# Neurospora crassa NCU06268 – Probable vacuolar protein sorting-associated protein 16 homolog

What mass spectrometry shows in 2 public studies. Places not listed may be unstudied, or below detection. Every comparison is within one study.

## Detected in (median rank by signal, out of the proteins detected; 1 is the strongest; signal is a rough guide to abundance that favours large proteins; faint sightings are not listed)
* conidia | #1700 of 3600 (1 study)
* cultured cells | #1800 of 3600 (1 study)
* mycelium | #2000 of 3600 (1 study)